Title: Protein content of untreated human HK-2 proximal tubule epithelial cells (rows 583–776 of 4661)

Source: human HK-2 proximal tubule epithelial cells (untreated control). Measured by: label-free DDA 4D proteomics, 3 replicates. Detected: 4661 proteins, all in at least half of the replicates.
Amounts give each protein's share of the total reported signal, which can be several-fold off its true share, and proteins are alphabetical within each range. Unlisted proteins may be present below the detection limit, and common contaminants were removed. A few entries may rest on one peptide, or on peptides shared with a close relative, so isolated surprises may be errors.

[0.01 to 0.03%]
ABHD10 (Palmitoyl-protein thioesterase ABHD10, mitochondrial); ACADM (Medium-chain specific acyl-CoA dehydrogenase, mitochondrial); ACADVL (Very long-chain specific acyl-CoA dehydrogenase, mitochondrial); ACAT1 (Acetyl-CoA acetyltransferase, mitochondrial); ACAT2 (Acetyl-CoA acetyltransferase, cytosolic); ACLY (ATP-citrate synthase); ACSL3 (Fatty acid CoA ligase Acsl3); ACTL6A (Actin-like protein 6A); ACTR2 (Actin-related protein 2); ALCAM (CD166 antigen); ALDOC (Fructose-bisphosphate aldolase C); ANP32B (Acidic leucine-rich nuclear phosphoprotein 32 family member B); APEX1 (DNA repair nuclease/redox regulator APEX1); APOO (MICOS complex subunit MIC26).
ARF6 (ADP-ribosylation factor 6); ARHGDIA (Rho GDP-dissociation inhibitor 1); ARPC5L (Actin-related protein 2/3 complex subunit 5-like protein); ATP5F1D (ATP synthase F(1) complex subunit delta, mitochondrial); ATP5MF (ATP synthase F(0) complex subunit f, mitochondrial); ATP5MG (ATP synthase F(0) complex subunit g, mitochondrial); ATP6V1A (V-type proton ATPase catalytic subunit A); BAG2 (BAG family molecular chaperone regulator 2); BCL2L13 (Bcl-2-like protein 13); C12orf57 (Protein C10); CAV2 (Caveolin-2); CCN1 (CCN family member 1); CD59 (CD59 glycoprotein); CD81 (CD81 antigen).
CDC37 (Hsp90 co-chaperone Cdc37); CFL2 (Cofilin-2); CHMP7 (Charged multivesicular body protein 7); CLDN1 (Claudin-1); CORO1C (Coronin-1C); COTL1 (Coactosin-like protein); COX20 (Cytochrome c oxidase assembly protein COX20, mitochondrial); CTSB (Cathepsin B); CTSZ (Cathepsin Z); DARS1 (Aspartate--tRNA ligase, cytoplasmic); DDX1 (ATP-dependent RNA helicase DDX1); DLD (Dihydrolipoyl dehydrogenase, mitochondrial); DLST (Dihydrolipoyllysine-residue succinyltransferase component of 2-oxoglutarate dehydrogenase complex, mitochondrial); DNAJA1 (DnaJ homolog subfamily A member 1).
DYNLL1 (Dynein light chain 1, cytoplasmic); DYNLRB1 (Dynein light chain roadblock-type 1); ECH1 (Delta(3,5)-Delta(2,4)-dienoyl-CoA isomerase, mitochondrial); EFHD2 (EF-hand domain-containing protein D2); EFTUD2 (116 kDa U5 small nuclear ribonucleoprotein component); EHD1 (EH domain-containing protein 1); EIF2S1 (Eukaryotic translation initiation factor 2 subunit 1); EIF3F (Eukaryotic translation initiation factor 3 subunit F); EIF3J (Eukaryotic translation initiation factor 3 subunit J); EIF5A2 (Eukaryotic translation initiation factor 5A-2); EIF5AL1 (Eukaryotic translation initiation factor 5A-1-like); EPB41L2 (Band 4.1-like protein 2); ERO1A (ERO1-like protein alpha); ESYT1 (Extended synaptotagmin-1).
ETFA (Electron transfer flavoprotein subunit alpha, mitochondrial); EWSR1 (RNA-binding protein EWS); FAM136A (Protein FAM136A); FKBP2 (Peptidyl-prolyl cis-trans isomerase FKBP2); FOLR1 (Folate receptor alpha); GLRX5 (Glutaredoxin-related protein 5, mitochondrial); GNAI2 (Guanine nucleotide-binding protein G(i) subunit alpha-2); GPI (Glucose-6-phosphate isomerase); GPX1 (Glutathione peroxidase 1); H2AC1 (Histone H2A type 1-A); H2AX (Histone H2AX); H2BC18 (Histone H2B type 2-F); HACD3 (Very-long-chain (3R)-3-hydroxyacyl-CoA dehydratase 3); HDLBP (Vigilin).
HLA-A (HLA class I histocompatibility antigen, A alpha chain); HMGB2 (High mobility group protein B2); HNRNPUL2 (Heterogeneous nuclear ribonucleoprotein U-like protein 2); IARS2 (Isoleucine--tRNA ligase, mitochondrial); ICAM1 (Intercellular adhesion molecule 1); IDH2 (Isocitrate dehydrogenase [NADP], mitochondrial); IGF2BP2 (Insulin-like growth factor 2 mRNA-binding protein 2); IMPDH2 (Inosine-5'-monophosphate dehydrogenase 2); INA (Alpha-internexin); IQGAP1 (Ras GTPase-activating-like protein IQGAP1); ITGAV (Integrin alpha-V); KPNA2 (Importin subunit alpha-1); KPNA4 (Importin subunit alpha-3); KTN1 (Kinectin).
LLPH (Protein LLP homolog); LMAN2 (Vesicular integral-membrane protein VIP36); LMNB2 (Lamin-B2); LRRC47 (Leucine-rich repeat-containing protein 47); LSM12 (Protein LSM12); LSM3 (U6 snRNA-associated Sm-like protein LSm3); MAGOH (Protein mago nashi homolog); MAGOHB (Protein mago nashi homolog 2); MCAM (Cell surface glycoprotein MUC18); MDH1 (Malate dehydrogenase, cytoplasmic); MESD (LRP chaperone MESD); MRPL22 (Large ribosomal subunit protein uL22m); MRPL50 (Large ribosomal subunit protein mL50); MTDH (Protein LYRIC).
MTHFD2 (Bifunctional methylenetetrahydrofolate dehydrogenase/cyclohydrolase, mitochondrial); MYOF (Myoferlin); NAMPT (Nicotinamide phosphoribosyltransferase); NAPA (Alpha-soluble NSF attachment protein); NPC2 (NPC intracellular cholesterol transporter 2); NQO1 (NAD(P)H dehydrogenase [quinone] 1); NUCB1 (Nucleobindin-1); NUMA1 (Nuclear mitotic apparatus protein 1); P4HA1 (Prolyl 4-hydroxylase subunit alpha-1); PABPC3 (Polyadenylate-binding protein 3); PEA15 (Astrocytic phosphoprotein PEA-15); PEBP1 (Phosphatidylethanolamine-binding protein 1); PFDN2 (Prefoldin subunit 2); PFKP (ATP-dependent 6-phosphofructokinase, platelet type).
PGAM4 (Probable phosphoglycerate mutase 4); PGRMC2 (Membrane-associated progesterone receptor component 2); PLIN3 (Perilipin-3); PLS3 (Plastin-3); PPME1 (Protein phosphatase methylesterase 1); PPP1CA (Serine/threonine-protein phosphatase PP1-alpha catalytic subunit); PRPS1 (Ribose-phosphate pyrophosphokinase 1); PSMA3 (Proteasome subunit alpha type-3); PSMA6 (Proteasome subunit alpha type-6); PSMB1 (Proteasome subunit beta type-1); PSMC3 (26S proteasome regulatory subunit 6A); PSMC4 (26S proteasome regulatory subunit 6B); PSMC5 (26S proteasome regulatory subunit 8); PSMC6 (26S proteasome regulatory subunit 10B).
PSMD11 (26S proteasome non-ATPase regulatory subunit 11); PSMD2 (26S proteasome non-ATPase regulatory subunit 2); PUF60 (Poly(U)-binding-splicing factor PUF60); PYCR1 (Pyrroline-5-carboxylate reductase 1, mitochondrial); RAB6A (Ras-related protein Rab-6A); RALA (Ras-related protein Ral-A); RALY (RNA-binding protein Raly); RANGAP1 (Ran GTPase-activating protein 1); RARS1 (Arginine--tRNA ligase, cytoplasmic); RBMX (RNA-binding motif protein, X chromosome); RCC1 (Regulator of chromosome condensation); RDX (Radixin); RELL1 (RELT-like protein 1); RHOA (Transforming protein RhoA).
RPA3 (Replication protein A 14 kDa subunit); RPL13 (Large ribosomal subunit protein eL13); RPL14 (Large ribosomal subunit protein eL14); RPL24 (Large ribosomal subunit protein eL24); RPL31 (Large ribosomal subunit protein eL31); RPL35 (Large ribosomal subunit protein uL29); RPL35A (Large ribosomal subunit protein eL33); RPL6 (Large ribosomal subunit protein eL6); RSL1D1 (Ribosomal L1 domain-containing protein 1); RTCB (RNA-splicing ligase RtcB homolog); SCAMP4 (Secretory carrier-associated membrane protein 4); SDC4 (Syndecan-4); SEC13 (Protein SEC13 homolog); SEPTIN7 (Septin-7).
SF1 (Splicing factor 1); SF3A1 (Splicing factor 3A subunit 1); SF3A3 (Splicing factor 3A subunit 3); SF3B1 (Splicing factor 3B subunit 1); SF3B3 (Splicing factor 3B subunit 3); SF3B4 (Splicing factor 3B subunit 4); SFXN3 (Sideroflexin-3); SLIRP (SRA stem-loop-interacting RNA-binding protein, mitochondrial); SMU1 (WD40 repeat-containing protein SMU1); SNRNP200 (U5 small nuclear ribonucleoprotein 200 kDa helicase); SNRNP40 (U5 small nuclear ribonucleoprotein 40 kDa protein); SPCS2 (Signal peptidase complex subunit 2); SRSF5 (Serine/arginine-rich splicing factor 5); SSR3 (Translocon-associated protein subunit gamma).
STOML2 (Stomatin-like protein 2, mitochondrial); STX7 (Syntaxin-7); SUMF2 (Inactive C-alpha-formylglycine-generating enzyme 2); TAF15 (TATA-binding protein-associated factor 2N); TGFBI (Transforming growth factor-beta-induced protein ig-h3); TIMM13 (Mitochondrial import inner membrane translocase subunit Tim13); TIMM9 (Mitochondrial import inner membrane translocase subunit Tim9); TMED9 (Transmembrane emp24 domain-containing protein 9); TMEM33 (Transmembrane protein 33); TMEM43 (Transmembrane protein 43); TMOD3 (Tropomodulin-3); TPD52L2 (Tumor protein D54); TPM2 (Tropomyosin beta chain); TPR (Nucleoprotein TPR).
TSFM (Elongation factor Ts, mitochondrial); TSN (Translin); TXNRD1 (Thioredoxin reductase 1, cytoplasmic); UBA1 (Ubiquitin-like modifier-activating enzyme 1); UBE2N (Ubiquitin-conjugating enzyme E2 N); UQCR10 (Cytochrome b-c1 complex subunit 9); UQCRB (Cytochrome b-c1 complex subunit 7); UQCRC2 (Cytochrome b-c1 complex subunit 2, mitochondrial); VAMP3 (Vesicle-associated membrane protein 3); VCL (Vinculin); XRN2 (5'-3' exoribonuclease 2); YBX2 (Y-box-binding protein 2).